endos (Endosulfine, isoform A) in Drosophila melanogaster

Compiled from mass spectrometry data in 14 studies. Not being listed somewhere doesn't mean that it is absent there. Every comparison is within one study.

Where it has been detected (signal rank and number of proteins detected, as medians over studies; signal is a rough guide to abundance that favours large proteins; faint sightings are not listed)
embryo: no. 350 of 1600 (1 study)
testis: no. 1000 of 5700 (1 study)
S2 cells (Drosophila melanogaster with Cricket paralysis virus): no. 700 of 1400 (1 study)
S2 cells: no. 720 of 1400 (1 study)
prepupa: no. 1600 of 6900 (1 study)
larva: no. 1500 of 5100 (2 studies, 970 to 2100)
whole body: no. 1200 of 3100 (3 studies, 470 to 1500)
head: no. 1800 of 5300 (3 studies, 860 to 2100)
S2R+ cells: no. 2700 of 4200 (1 study)

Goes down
P. entomophila infection (16 h) vs uninfected, in dissected guts of adult female Drosophila melanogaster: 1.7-fold (n=5)

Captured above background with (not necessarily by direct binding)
cytosolic V5-TurboID vs lacZ without TurboID, in NeutrAvidin pull-downs of biotinylated proteins from fat body of Drosophila melanogaster larvae 6 h after wing imaginal disc ablation: quantified only in cytosolic V5-TurboID (n=3)
cytosolic V5-TurboID vs lacZ without TurboID, in NeutrAvidin pull-downs of biotinylated proteins from fat body of non-ablated Drosophila melanogaster larvae, sampled at the 0 h time point: quantified only in cytosolic V5-TurboID (n=3)
dSTING-MiniTurbo pull-down vs EGFP control, in streptavidin pull-downs of biotinylated proteins from Drosophila S2 cells: 5.7-fold (n=6)